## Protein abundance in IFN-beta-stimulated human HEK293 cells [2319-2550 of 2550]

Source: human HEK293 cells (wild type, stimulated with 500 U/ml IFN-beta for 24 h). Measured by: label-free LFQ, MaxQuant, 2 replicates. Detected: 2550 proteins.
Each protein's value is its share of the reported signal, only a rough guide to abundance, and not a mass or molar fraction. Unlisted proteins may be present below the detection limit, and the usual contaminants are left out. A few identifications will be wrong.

Microfibrillar-associated protein 1 (MFAP1): 24 ppm; Double-stranded RNA-binding protein Staufen homolog 2 (STAU2): 24 ppm; TBC1 domain family member 10B (TBC1D10B): 24 ppm; Protein transport protein Sec24B (SEC24B): 24 ppm; Centromere protein F (CENPF): 24 ppm; Cullin-5 (CUL5): 24 ppm; Gamma-adducin (ADD3): 24 ppm; Transport and Golgi organization protein 1 homolog (MIA3): 24 ppm; Neurofibromin (NF1): 24 ppm; SLIT-ROBO Rho GTPase-activating protein 2 (SRGAP2/SRGAP2B/SRGAP2C/…): 24 ppm; Ubiquitin-protein ligase E3C (UBE3C): 24 ppm; Protein farnesyltransferase/geranylgeranyltransferase type-1 subunit alpha (FNTA): 23 ppm; ATPase WRNIP1 (WRNIP1): 23 ppm; Protein MAK16 homolog (MAK16): 23 ppm; BRISC and BRCA1-A complex member 2 (BABAM2): 23 ppm; Deubiquitinase OTUD6B (OTUD6B): 23 ppm; HEAT repeat-containing protein 6 (HEATR6): 23 ppm; Ubiquitin carboxyl-terminal hydrolase 16 (USP16): 23 ppm; Small nuclear ribonucleoprotein E (SNRPE): 23 ppm; Ubiquitin conjugation factor E4 B (UBE4B): 23 ppm; Sequestosome-1 (SQSTM1): 23 ppm; Protein DPCD (DPCD): 23 ppm; Cytotoxic granule associated RNA binding protein TIA1 (TIA1): 23 ppm; Negative elongation factor B (NELFB): 23 ppm; Plexin-B2 (PLXNB2): 23 ppm; Ribosome quality control complex subunit NEMF (NEMF): 23 ppm; Lysine-specific demethylase PHF2 (PHF2): 23 ppm.
Vacuolar protein sorting-associated protein 51 homolog (VPS51): 23 ppm; Transmembrane and ubiquitin-like domain-containing protein 1 (TMUB1): 23 ppm; Queuine tRNA-ribosyltransferase catalytic subunit 1 (QTRT1): 23 ppm; Neuropilin-1 (NRP1): 22 ppm; Aspartyl aminopeptidase (DNPEP): 22 ppm; E3 ubiquitin-protein ligase TRIM33 (TRIM33): 22 ppm; Large ribosomal subunit protein uL1m (MRPL1): 22 ppm; DNA dC->dU-editing enzyme APOBEC-3B (APOBEC3B/APOBEC3D): 22 ppm; Mitochondrial chaperone BCS1 (BCS1L): 22 ppm; General transcription factor 3C polypeptide 4 (GTF3C4): 22 ppm; Dedicator of cytokinesis protein 7 (DOCK7): 22 ppm; mRNA cap guanine-N(7) methyltransferase (RNMT): 22 ppm; Synaptobrevin homolog YKT6 (YKT6): 22 ppm; Mitochondrial intermembrane space import and assembly protein 40 (CHCHD4): 22 ppm; Dynamin-like GTPase OPA1, mitochondrial (OPA1): 22 ppm; GA-binding protein alpha chain (GABPA): 22 ppm; Methionine aminopeptidase 1 (METAP1): 22 ppm; Hypoxia-inducible factor 1-alpha inhibitor (HIF1AN): 22 ppm; Target of EGR1 protein 1 (TOE1): 22 ppm; DnaJ homolog subfamily C member 21 (DNAJC21): 22 ppm; Kinesin-like protein KIF1A (KIF1A): 22 ppm; Anaphase-promoting complex subunit 5 (ANAPC5): 22 ppm; RNA polymerase II subunit A C-terminal domain phosphatase (CTDP1): 22 ppm; Serine/threonine-protein kinase 10 (STK10): 22 ppm; Translation initiation factor eIF2B subunit beta (EIF2B2): 22 ppm; Ethanolamine-phosphate cytidylyltransferase (PCYT2): 22 ppm; Large ribosomal subunit protein uL23m (MRPL23): 21 ppm.
Vacuolar protein sorting-associated protein 18 homolog (VPS18): 21 ppm; Trophoblast glycoprotein (TPBG): 21 ppm; Ribosome biogenesis protein SLX9 homolog (SLX9): 21 ppm; Putative E3 ubiquitin-protein ligase UBR7 (UBR7): 21 ppm; Exocyst complex component 6 (EXOC6): 21 ppm; Elongin-A (ELOA): 21 ppm; Wings apart-like protein homolog (WAPL): 21 ppm; Rho-related GTP-binding protein RhoG (RHOG): 21 ppm; Cullin-2 (CUL2): 21 ppm; U3 small nucleolar RNA-interacting protein 2 (RRP9): 21 ppm; HEAT repeat-containing protein 3 (HEATR3): 21 ppm; Chromodomain-helicase-DNA-binding protein 1 (CHD1): 21 ppm; Selenocysteine-specific elongation factor (EEFSEC): 21 ppm; Lymphoid-specific helicase (HELLS): 21 ppm; Something about silencing protein 10 (UTP3): 20 ppm; Clathrin light chain A (CLTA): 20 ppm; (3R)-3-hydroxyacyl-CoA dehydrogenase (HSD17B8): 20 ppm; Protein zwilch homolog (ZWILCH): 20 ppm; LEM domain-containing protein 2 (LEMD2): 20 ppm; Large ribosomal subunit protein mL65 (MRPS30): 20 ppm; [Pyruvate dehydrogenase (acetyl-transferring)] kinase isozyme 3, mitochondrial (PDK3): 20 ppm; Coiled-coil domain-containing protein 22 (CCDC22): 20 ppm; Protein disulfide-isomerase TMX3 (TMX3): 20 ppm; Serine/threonine-protein kinase 4 (STK4): 20 ppm; E3 ubiquitin-protein ligase ARIH2 (ARIH2): 20 ppm; Large ribosomal subunit protein mL62 (MRPL58): 20 ppm; Zinc finger FYVE domain-containing protein 16 (ZFYVE16): 20 ppm.
HLA class I histocompatibility antigen, B alpha chain (HLA-B): 20 ppm; Regulatory-associated protein of mTOR (RPTOR): 20 ppm; Nucleoporin NUP188 (NUP188): 19 ppm; Serine/threonine-protein kinase VRK3 (VRK3): 19 ppm; Junctional adhesion molecule A (F11R): 19 ppm; Grancalcin (GCA): 19 ppm; Supervillin (SVIL): 19 ppm; Gamma-taxilin (TXLNG): 19 ppm; E3 ubiquitin-protein ligase MARCHF5 (MARCHF5): 19 ppm; Protein Aster-A (GRAMD1A): 19 ppm; Protein virilizer homolog (VIRMA): 19 ppm; FAD synthase (FLAD1): 19 ppm; ESF1 homolog (ESF1): 19 ppm; PDZ and LIM domain protein 3 (PDLIM3): 19 ppm; Inhibitor of nuclear factor kappa-B kinase subunit alpha (CHUK): 19 ppm; Malonate--CoA ligase ACSF3, mitochondrial (ACSF3): 19 ppm; HEAT repeat-containing protein 5B (HEATR5B): 19 ppm; Zinc-regulated GTPase metalloprotein activator 1A (ZNG1A/ZNG1B/ZNG1E/…): 19 ppm; Sialidase-1 (NEU1): 19 ppm; Cyclin-K (CCNK): 19 ppm; DNA replication complex GINS protein PSF3 (GINS3): 19 ppm; Pumilio homolog 2 (PUM2): 19 ppm; UPF0489 protein C5orf22 (C5orf22): 19 ppm; RNA-binding protein Musashi homolog 1 (MSI1): 18 ppm; Unconventional myosin-Va (MYO5A): 18 ppm; Dehydrogenase/reductase SDR family member 6 (BDH2): 18 ppm; Cytochrome c oxidase assembly protein COX11, mitochondrial (COX11): 18 ppm.
DNA polymerase delta subunit 3 (POLD3): 18 ppm; Zinc finger protein 638 (ZNF638): 18 ppm; Ras-related protein Rab-5B (RAB5B): 18 ppm; Heparan sulfate 2-O-sulfotransferase 1 (HS2ST1): 18 ppm; Probable ATP-dependent RNA helicase DDX49 (DDX49): 18 ppm; CREB-binding protein (CREBBP): 18 ppm; Prolyl 3-hydroxylase OGFOD1 (OGFOD1): 18 ppm; Cell division cycle protein 16 homolog (CDC16): 18 ppm; Coordinator of PRMT5 and differentiation stimulator (COPRS): 18 ppm; Atlastin-1 (ATL1): 18 ppm; DNA-3-methyladenine glycosylase (MPG): 18 ppm; Dual specificity protein kinase TTK (TTK): 18 ppm; Anaphase-promoting complex subunit 1 (ANAPC1): 18 ppm; RNA-binding protein 27 (RBM27): 18 ppm; Golgin subfamily B member 1 (GOLGB1): 18 ppm; BAG family molecular chaperone regulator 5 (BAG5): 18 ppm; Rho guanine nucleotide exchange factor 1 (ARHGEF1): 17 ppm; Lysosomal acid glucosylceramidase (GBA1): 17 ppm; Protein YIPF6 (YIPF6): 17 ppm; Trafficking protein particle complex subunit 8 (TRAPPC8): 17 ppm; Homeobox protein cut-like 1 (CUX1): 17 ppm; TATA-binding protein-associated factor 2N (TAF15): 17 ppm; Transcription initiation factor TFIID subunit 4 (TAF4): 17 ppm; Segment polarity protein dishevelled homolog DVL-2 (DVL2/DVL3): 17 ppm; E3 ubiquitin-protein ligase UBR5 (UBR5): 17 ppm; Torsin-1A (TOR1A): 17 ppm; Neural cell adhesion molecule 1 (NCAM1): 17 ppm.
Ubiquitin-conjugating enzyme E2 A (UBE2A): 17 ppm; Nucleolar and spindle-associated protein 1 (NUSAP1): 16 ppm; Heme oxygenase 2 (HMOX2): 16 ppm; Inhibitor of nuclear factor kappa-B kinase-interacting protein (IKBIP): 16 ppm; Uncharacterized protein C19orf47 (C19orf47): 16 ppm; Enolase-phosphatase E1 (ENOPH1): 16 ppm; ATP-dependent RNA helicase SUPV3L1, mitochondrial (SUPV3L1): 16 ppm; Erbin (ERBIN): 16 ppm; Protein AHNAK2 (AHNAK2): 16 ppm; Huntingtin (HTT): 16 ppm; Pumilio homolog 3 (PUM3): 16 ppm; Epimerase family protein SDR39U1 (SDR39U1): 16 ppm; Serine/threonine-protein phosphatase 6 regulatory subunit 1 (PPP6R1): 16 ppm; Protein AAR2 homolog (AAR2): 16 ppm; Uncharacterized protein KIAA2013 (KIAA2013): 16 ppm; PIH1 domain-containing protein 1 (PIH1D1): 16 ppm; Regulator of microtubule dynamics protein 3 (RMDN3): 16 ppm; Hydroxymethylglutaryl-CoA lyase, mitochondrial (HMGCL): 16 ppm; Nucleolar protein 14 (NOP14): 16 ppm; Putative phospholipase B-like 2 (PLBD2): 15 ppm; 45 kDa calcium-binding protein (SDF4): 15 ppm; Integrator complex assembly factor BRAT1 (BRAT1): 15 ppm; Spectrin beta chain, non-erythrocytic 5 (SPTBN5): 15 ppm; Cyclin-G-associated kinase (GAK): 15 ppm; GDP-L-fucose synthase (GFUS): 15 ppm; Protein transport protein Sec23B (SEC23B): 15 ppm; E3 ubiquitin-protein ligase ZNF598 (ZNF598): 15 ppm.
Tripeptidyl-peptidase 1 (TPP1): 15 ppm; E3 ubiquitin-protein ligase NEDD4-like (NEDD4L): 15 ppm; Nonsense-mediated mRNA decay factor SMG9 (SMG9): 15 ppm; DNA-directed RNA polymerase III subunit RPC4 (POLR3D): 15 ppm; Endonuclease domain-containing 1 protein (ENDOD1): 14 ppm; Ribosomal RNA-processing protein 8 (RRP8): 14 ppm; Protein Hook homolog 1 (HOOK1): 14 ppm; Putative RNA-binding protein Luc7-like 1 (LUC7L): 14 ppm; Phosphatidylinositol 4-kinase alpha (PI4KA): 14 ppm; Transcription elongation factor SPT4 (SUPT4H1): 14 ppm; Cytosolic iron-sulfur assembly component 2B (CIAO2B): 14 ppm; ADP-dependent glucokinase (ADPGK): 14 ppm; Sentrin-specific protease 3 (SENP3): 14 ppm; Endoribonuclease Dicer (DICER1): 14 ppm; Vacuolar protein sorting-associated protein 33A (VPS33A): 14 ppm; Activating signal cointegrator 1 complex subunit 2 (ASCC2): 14 ppm; Branched-chain-amino-acid aminotransferase, mitochondrial (BCAT2): 13 ppm; CAP-Gly domain-containing linker protein 1 (CLIP1): 13 ppm; Glycogenin-1 (GYG1): 13 ppm; Replication factor C subunit 4 (RFC4): 13 ppm; WD repeat-containing protein 5 (WDR5): 13 ppm; Golgi membrane protein 1 (GOLM1): 13 ppm; Triple functional domain protein (TRIO): 13 ppm; ADP-ribosylation factor-binding protein GGA2 (GGA2): 13 ppm; Amyloid-beta precursor protein (APP): 13 ppm; Syntaxin-18 (STX18): 13 ppm; Lysine-rich nucleolar protein 1 (KNOP1): 13 ppm.
Retrotransposon-derived protein PEG10 (PEG10): 13 ppm; Unconventional prefoldin RPB5 interactor 1 (URI1): 13 ppm; Epsin-1 (EPN1): 13 ppm; Thioredoxin, mitochondrial (TXN2): 13 ppm; Heat shock protein beta-1 (HSPB1): 13 ppm; Poly(A)-specific ribonuclease PARN (PARN): 12 ppm; Glutamate--cysteine ligase catalytic subunit (GCLC): 12 ppm; Spectrin beta chain, non-erythrocytic 2 (SPTBN2): 12 ppm; Prolyl 3-hydroxylase 3 (P3H3): 12 ppm; Protein FAM83D (FAM83D): 12 ppm; Mediator of RNA polymerase II transcription subunit 23 (MED23): 12 ppm; Cip1-interacting zinc finger protein (CIZ1): 12 ppm; Mitotic-spindle organizing protein 2A (MZT2A/MZT2B): 12 ppm; Isochorismatase domain-containing protein 2 (ISOC2): 12 ppm; Pyridoxal-dependent decarboxylase domain-containing protein 1 (PDXDC1): 12 ppm; ADP-ribosylation factor GTPase-activating protein 1 (ARFGAP1): 12 ppm; Pre-mRNA-splicing factor ATP-dependent RNA helicase PRP16 (DHX38): 12 ppm; DNA-directed RNA polymerase I subunit RPA34 (POLR1G): 12 ppm; Condensin-2 complex subunit D3 (NCAPD3): 11 ppm; Squalene synthase (FDFT1): 11 ppm; Conserved oligomeric Golgi complex subunit 5 (COG5): 11 ppm; Methyl-CpG-binding domain protein 1 (MBD1): 11 ppm; GPI-anchor transamidase component PIGT (PIGT): 11 ppm; Exonuclease 3'-5' domain-containing protein 2 (EXD2): 11 ppm; Protein TASOR (TASOR): 11 ppm; YTH domain-containing family protein 3 (YTHDF3): 11 ppm; Signal peptidase complex subunit 3 (SPCS3): 11 ppm.
Cytosolic Fe-S cluster assembly factor NUBP1 (NUBP1): 11 ppm; Long-chain fatty acid transport protein 2 (SLC27A2): 11 ppm; DCN1-like protein 1 (DCUN1D1): 11 ppm; Holocytochrome c-type synthase (HCCS): 10 ppm; DNA-directed RNA polymerase III subunit RPC3 (POLR3C): 9.9 ppm; WASH complex subunit 4 (WASHC4): 9.7 ppm; Nucleolar pre-ribosomal-associated protein 1 (URB1): 9.7 ppm; Transcription initiation factor TFIID subunit 6 (TAF6): 9.6 ppm; H/ACA ribonucleoprotein complex non-core subunit NAF1 (NAF1): 9.4 ppm; Myotubularin-related protein 5 (SBF1): 9.2 ppm; V-type proton ATPase subunit F (ATP6V1F): 9.1 ppm; Cathepsin Z (CTSZ): 8.9 ppm; Long-chain fatty acid transport protein 3 (SLC27A3): 7.6 ppm; Histone H1.4 (H1-4): 7.5 ppm; Laminin subunit beta-1 (LAMB1): 7.1 ppm; ATPase family gene 2 protein homolog A (AFG2A): 4.4 ppm.